Rattus norvegicus Acd – Adrenocortical dysplasia protein homolog

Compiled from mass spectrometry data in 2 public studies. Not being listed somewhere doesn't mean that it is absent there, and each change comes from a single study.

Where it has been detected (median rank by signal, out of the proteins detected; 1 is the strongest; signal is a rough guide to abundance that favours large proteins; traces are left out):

  heart primordium; rank 4200 of 7200 (1 study)

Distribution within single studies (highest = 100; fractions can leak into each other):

  fractions of INS-1E cells: nucleus 100, cytoplasm 10, whole 8, membranes 3

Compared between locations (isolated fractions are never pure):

  nucleus vs total lysate [Rattus norvegicus INS-1E cells]: 12-fold higher (n=3)